POLR3B (DNA-directed RNA polymerase subunit beta), Chlorocebus sabaeus [A0A0D9S2J3]

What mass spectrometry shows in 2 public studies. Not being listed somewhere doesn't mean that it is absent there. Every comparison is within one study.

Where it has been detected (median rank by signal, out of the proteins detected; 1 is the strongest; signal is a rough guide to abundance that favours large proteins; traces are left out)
• Vero E6 cells (Chlorocebus sabaeus with Severe acute respiratory syndrome coronavirus 2) | no. 3700 of 6100 (1 study)
• Vero E6 cells | no. 3700 of 6100 (1 study)
• COS-7 cells | no. 4300 of 7900 (1 study)